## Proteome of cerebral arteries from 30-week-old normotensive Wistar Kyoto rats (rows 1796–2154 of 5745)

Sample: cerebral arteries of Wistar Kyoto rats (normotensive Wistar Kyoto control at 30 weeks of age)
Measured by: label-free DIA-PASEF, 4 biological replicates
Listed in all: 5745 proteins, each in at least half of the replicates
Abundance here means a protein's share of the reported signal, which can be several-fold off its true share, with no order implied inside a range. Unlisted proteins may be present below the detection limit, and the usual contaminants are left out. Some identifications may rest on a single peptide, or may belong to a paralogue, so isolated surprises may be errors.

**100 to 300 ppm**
Fabp3 Fatty acid-binding protein, heart
Itpa Inosine triphosphate pyrophosphatase
Mrpl27
Ngef Ephexin-1
Upf1

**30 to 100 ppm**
A2m Alpha-2-macroglobulin
Aaas
AABR07060872.1 Ig-like domain-containing protein
Abca9
Abcc3 ATP-binding cassette sub-family C member 3
Abhd10 Palmitoyl-protein thioesterase ABHD10, mitochondrial
Acad8
Acads Short-chain specific acyl-CoA dehydrogenase, mitochondrial
Acox3 Peroxisomal acyl-coenzyme A oxidase 3
Acp1 Low molecular weight phosphotyrosine protein phosphatase
Acsm3 Acyl-coenzyme A synthetase ACSM3, mitochondrial
Actg2 Actin, gamma-enteric smooth muscle
Actl6a
Acy3 N-acyl-aromatic-L-amino acid amidohydrolase (carboxylate-forming)
Acyp1
Adam17 Disintegrin and metalloproteinase domain-containing protein 17
Adgra2
Adgre5
Adk Adenosine kinase
Adprh ADP-ribosylhydrolase ARH1
Aldh18a1
Ankle1
Anp32a Acidic leucine-rich nuclear phosphoprotein 32 family member A
Ap1b1 AP-1 complex subunit beta-1
Apeh Acylamino-acid-releasing enzyme
Aplp2 Amyloid beta precursor like protein 2
App Amyloid-beta precursor protein
Arhgap17 Rho GTPase-activating protein 17
Arhgef2 Rho guanine nucleotide exchange factor 2
Arih1
Armh3
Asl Argininosuccinate lyase
Asmtl
Atad3
Ate1
Atl2
Atp6v1c1 V-type proton ATPase subunit C 1
Atxn10 Ataxin-10
Auh Methylglutaconyl-CoA hydratase, mitochondrial
B3glct
Bag5 BAG family molecular chaperone regulator 5
Bag6 Large proline-rich protein BAG6
Bola1
Borcs7
Bpnt1 3'(2'),5'-bisphosphate nucleotidase 1
Bzw1 eIF5-mimic protein 2
C19h1orf198 DUF4706 domain-containing protein
Cab39
Cadm2 Cell adhesion molecule 2
Cadm3 Cell adhesion molecule 3
Car14
Cbr3 Carbonyl reductase [NADPH] 3
Cbx1
Ccdc51 Mitochondrial potassium channel
Ccdc86 Coiled-coil domain-containing protein 86
Ccdc93 Coiled-coil domain-containing protein 93
Cd34
Cd93 Complement component C1q receptor
Cdh11
Cdh5
Cldn11 Claudin-11
Cmas N-acylneuraminate cytidylyltransferase
Cntn1 Contactin-1
Coa3
Col1a2 Collagen alpha-2(I) chain
Commd2
Cops7a
Coq8b Atypical kinase COQ8B, mitochondrial
Cox14 Cytochrome c oxidase assembly protein COX14
Cpox Oxygen-dependent coproporphyrinogen-III oxidase, mitochondrial
Cpsf6
Crabp2 Cellular retinoic acid-binding protein 2
Crat Carnitine O-acetyltransferase
Creld1 Protein disulfide isomerase Creld1
Crtc3
Crym Ketimine reductase mu-crystallin
Cul1
Cul3 Cullin-3
Cul5 Cullin-5
Cyp2t1
Cyp51a1 Lanosterol 14-alpha demethylase
D2hgdh D-2-hydroxyglutarate dehydrogenase, mitochondrial
Dab2 Disabled homolog 2
Dap3
Dcaf8 DDB1- and CUL4-associated factor 8
Dclk1 Serine/threonine-protein kinase DCLK1
Dctn4 Dynactin subunit 4
Dhcr24 Delta(24)-sterol reductase
Dhodh Dihydroorotate dehydrogenase (quinone), mitochondrial
Dhx15
Diaph1 Protein diaphanous homolog 1
Dmac2l ATP synthase subunit s, mitochondrial
Dnajc3 DnaJ homolog subfamily C member 3
Dock5
Dock7
Dpp9
Ecsit Evolutionarily conserved signaling intermediate in Toll pathway, mitochondrial
Eef1e1
Eftud2
Eif3k
Eif4a3 Eukaryotic initiation factor 4A-III
Eif4g1
Eif5b Eukaryotic translation initiation factor 5B
Emc8 ER membrane protein complex subunit 8
Enpp3 Ectonucleotide pyrophosphatase/phosphodiesterase family member 3
Enpp4
ENSRNOG00000069260
Eogt EGF domain-specific O-linked N-acetylglucosamine transferase
Epb41l1 Band 4.1-like protein 1
Epdr1 Mammalian ependymin-related protein 1
Ermp1 Endoplasmic reticulum metallopeptidase 1
Extl3
Faf2 FAS-associated factor 2
Fam234a Protein FAM234A
Fbln2
Fbxo6 F-box only protein 6
Fcer2
Fgg Fibrinogen gamma chain
Fmnl2
Fmr1 Fragile X messenger ribonucleoprotein 1
Fubp1 Far upstream element-binding protein 1
Gabarap Gamma-aminobutyric acid receptor-associated protein
Gabarapl1 Gamma-aminobutyric acid receptor-associated protein-like 1
Galk1
Galnt1 Polypeptide N-acetylgalactosaminyltransferase 1
Gdpd1 Lysophospholipase D GDPD1
Gga1
Ghitm Growth hormone-inducible transmembrane protein
Git2 ARF GTPase-activating protein GIT2
Gja1 Gap junction alpha-1 protein
Gldc
Glod4 Glyoxalase domain-containing protein 4
Gna11 Guanine nucleotide-binding protein subunit alpha-11
Golm2
Gorasp2 Golgi reassembly-stacking protein 2
Gpc4
Gpc6
Gpd2 Glycerol-3-phosphate dehydrogenase, mitochondrial
Gpx4 Phospholipid hydroperoxide glutathione peroxidase
Grn Progranulin
Gss Glutathione synthetase
Gsta4 Glutathione S-transferase alpha-4
Gstm3
Gstt3
Hook3
Hscb
Htra1 Serine protease HTRA1
Iba57
Igh-1a Ig gamma-2B chain C region
Ina Alpha-internexin
Ints1
Irgm Immunity-related GTPase family M protein
Isca1 Iron-sulfur cluster assembly 1 homolog, mitochondrial
Iscu
Isg15
Isoc2a
Itgb2
Itgb5
Itih5
Kcnab1 Voltage-gated potassium channel subunit beta-1
Kcnma1 Calcium-activated potassium channel subunit alpha-1
Kif13b
Kpna6
Lamb1
Lancl1 Glutathione S-transferase LANCL1
Lcmt1 Leucine carboxyl methyltransferase 1
Lcp1
Lgals3bp Galectin-3-binding protein
Lgals5 Galectin-5
Lima1 LIM domain and actin-binding protein 1
Lin7c Protein lin-7 homolog C
Lmo7
LOC120096235
Lsm8
Macf1 Microtubule-actin cross-linking factor 1
Macrod1 ADP-ribose glycohydrolase MACROD1
Magt1 Dolichyl-diphosphooligosaccharide--protein glycosyltransferase subunit MAGT1
Map1a Microtubule-associated protein 1A
Map2k2 Dual specificity mitogen-activated protein kinase kinase 2
Map3k7cl
Mapre3 Microtubule-associated protein RP/EB family member 3
Mapt Microtubule-associated protein tau
Mblac2
Metap1
Mfn2 Mitofusin-2
Mog Myelin-oligodendrocyte glycoprotein
Mon2
Mpv17 Mitochondrial inner membrane protein Mpv17
Mtdh Protein LYRIC
Mtfr1l Mitochondrial fission regulator 1-like
Mtnd5
Mtpn Myotrophin
Myh10 Myosin-10
Myo1b Unconventional myosin-Ib
Naaa N-acylethanolamine-hydrolyzing acid amidase
Naaladl2
Naca
Nae1 NEDD8-activating enzyme E1 regulatory subunit
Nagk N-acetyl-D-glucosamine kinase
Napb Beta-soluble NSF attachment protein
Nars1
Nceh1 Neutral cholesterol ester hydrolase 1
Ndufb4
Necap1 Adaptin ear-binding coat-associated protein 1
Nid2 Nidogen-2
Nmes1 Normal mucosa of esophagus-specific gene 1 protein
Nt5dc3
Nt5e 5'-nucleotidase
Ntrk2 BDNF/NT-3 growth factors receptor
Nubpl
Nup133
Nup54 Nuclear pore complex protein Nup54
Nup62 Nuclear pore glycoprotein p62
Nup98 Nuclear pore complex protein Nup98-Nup96
Ogfod3 2-oxoglutarate and iron-dependent oxygenase domain-containing protein 3
Osmr Oncostatin-M-specific receptor subunit beta
P2rx4 P2X purinoceptor 4
P4ha2
Pafah1b3 Platelet-activating factor acetylhydrolase IB subunit alpha1
Pank4 4'-phosphopantetheine phosphatase
Parp3
Pcbp1
Pcyox1l
Pdhx
Pdlim4 PDZ and LIM domain protein 4
Pecr Peroxisomal trans-2-enoyl-CoA reductase
Pfkl ATP-dependent 6-phosphofructokinase, liver type
Pgm2l1
Phyh Phytanoyl-CoA dioxygenase, peroxisomal
Pigk
Pip4k2c Phosphatidylinositol 5-phosphate 4-kinase type-2 gamma
Pkp4
Plekhg3
Plekho2
Plin3
Plod1 Procollagen-lysine,2-oxoglutarate 5-dioxygenase 1
Plod2 Procollagen-lysine,2-oxoglutarate 5-dioxygenase 2
Plod3 Multifunctional procollagen lysine hydroxylase and glycosyltransferase LH3
Poldip2
Ppp1ca Serine/threonine-protein phosphatase PP1-alpha catalytic subunit
Ppp2r5d
Ppp3cc
Prkaa1 5'-AMP-activated protein kinase catalytic subunit alpha-1
Prpf8
Prrc1 Protein PRRC1
Psmd5
Psmf1 Proteasome inhibitor PI31 subunit
Ptgfrn Prostaglandin F2 receptor negative regulator
Ptpn12
Ptprm
Pycr3 Pyrroline-5-carboxylate reductase 3
Rab28 Ras-related protein Rab-28
Rab3gap1 Rab3 GTPase-activating protein catalytic subunit
Rab8a Ras-related protein Rab-8A
Rad23a
Rad23b UV excision repair protein RAD23 homolog B
Rai14 Ankycorbin
Ranbp2
Rapgef3 Rap guanine nucleotide exchange factor 3
Rbm39
Rdh10 Retinol dehydrogenase 10
Rdh14
Rheb GTP-binding protein Rheb
Rnd3 Rho-related GTP-binding protein RhoE
Rpa2 Replication protein A 32 kDa subunit
Scfd1 Sec1 family domain-containing protein 1
Scrib
Sec23ip
Selenom
Selenot Thioredoxin reductase-like selenoprotein T
Septin10 Septin-10
Serbp1 SERPINE1 mRNA-binding protein 1
Serpinb1a Leukocyte elastase inhibitor A
Sf3b1
Sf3b2
Sfxn5 Sideroflexin-5
Sgpl1 Sphingosine-1-phosphate lyase 1
Shisa4
Sirt2 NAD-dependent protein deacetylase sirtuin-2
Skic2
Skp1 S-phase kinase-associated protein 1
Slc12a2
Slc13a4
Slc22a8 Organic anion transporter 3
Slc25a10 Mitochondrial dicarboxylate carrier
Slc25a22 Mitochondrial glutamate carrier 1
Slc2a4 Solute carrier family 2, facilitated glucose transporter member 4
Slc44a2 Choline transporter-like protein 2
Slc6a1 Sodium- and chloride-dependent GABA transporter 1
Slc6a13 Sodium- and chloride-dependent GABA transporter 2
Slc6a2
Slc8a1 Sodium/calcium exchanger 1
Smap1
Smc1a Structural maintenance of chromosomes protein 1A
Smg1
Snrpa1
Snrpd1
Snx18
Snx9
Sord Sorbitol dehydrogenase
Spart
Spcs3 Signal peptidase complex subunit 3
Spg7 Mitochondrial inner membrane m-AAA protease component paraplegin
Spryd7 SPRY domain-containing protein 7
Srpra
Srsf9 Serine/arginine-rich splicing factor 9
Sult1a1 Sulfotransferase 1A1
Sumo1 Small ubiquitin-related modifier 1
Sv2a Synaptic vesicle glycoprotein 2A
Svil
Swap70
Syap1
Syncrip Heterogeneous nuclear ribonucleoprotein Q
Syne1
Sypl1
Tbcd
Tbl2
Tes Testin
Thbs1
Thrap3 Thyroid hormone receptor-associated protein 3
Thumpd1
Tmem33 Transmembrane protein 33
Tmod2 Tropomodulin-2
Tom1
Tomm22 Mitochondrial import receptor subunit TOM22 homolog
Tpd52
Trabd
Trpm3
Tspan6
Tssc4 U5 small nuclear ribonucleoprotein TSSC4
Ttc38
Ttn
Tuba4a Tubulin alpha-4A chain
Tusc3
Twf1 Twinfilin-1
Twf2
Txn Thioredoxin
Txn2 Thioredoxin, mitochondrial
Txnrd2 Thioredoxin reductase 2, mitochondrial
Ubap2l
Ube2d3 Ubiquitin-conjugating enzyme E2 D3
Ubl3 Ubiquitin-like protein 3
Ubxn1 UBX domain-containing protein 1
Ubxn4 UBX domain-containing protein 4
Uchl3 Ubiquitin carboxyl-terminal hydrolase isozyme L3
Usp9x
Vps13c
Vps33a Vacuolar protein sorting-associated protein 33A
Washc4
Wdfy1
Wls Protein wntless homolog
Wwox
Xxylt1
Yap1 Transcriptional coactivator YAP1